# Mus musculus Trbc2 – T-cell receptor beta-2 chain C region

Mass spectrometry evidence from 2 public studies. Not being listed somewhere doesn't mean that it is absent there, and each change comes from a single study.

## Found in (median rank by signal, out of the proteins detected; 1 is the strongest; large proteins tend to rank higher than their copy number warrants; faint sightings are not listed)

  thymus | no. 460 of 8000 (1 study)

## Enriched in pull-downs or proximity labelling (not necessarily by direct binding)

  Strep-Tactin pull-downs from short-term expanded OT-I CD8+ T cells of mice | CD3ζ-OST pull-down vs untagged control, unstimulated | 320-fold (n=3)
  Strep-Tactin pull-downs from short-term expanded OT-I CD8+ T cells of mice | CD3ζ-OST pull-down vs untagged control, both stimulated with N4 for 30 s | 390-fold (n=3)
  Strep-Tactin pull-downs from short-term expanded OT-I CD8+ T cells of mice | CD3ζ-OST pull-down vs untagged control, both stimulated with N4 for 300 s | 330-fold (n=3)
  Strep-Tactin pull-downs from short-term expanded OT-I CD8+ T cells of mice | CD3ζ-OST pull-down vs untagged control, both stimulated with T4 for 30 s | 320-fold (n=3); this study has 3 more such comparisons